## Oryctolagus cuniculus Apolipoprotein A-IV (Predicted) (APOA4)

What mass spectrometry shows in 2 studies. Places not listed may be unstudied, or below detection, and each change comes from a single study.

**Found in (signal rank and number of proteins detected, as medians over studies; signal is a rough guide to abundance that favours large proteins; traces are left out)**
  heart left ventricle [#330 of 4300 (1 study)]

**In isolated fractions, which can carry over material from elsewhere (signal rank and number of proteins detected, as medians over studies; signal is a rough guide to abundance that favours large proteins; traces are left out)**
  blood serum, depleted of abundant proteins [#23 of 310 (1 study)]
  blood serum, depleted of abundant proteins (Oryctolagus cuniculus with Schistosoma japonicum) [#29 of 280 (1 study)]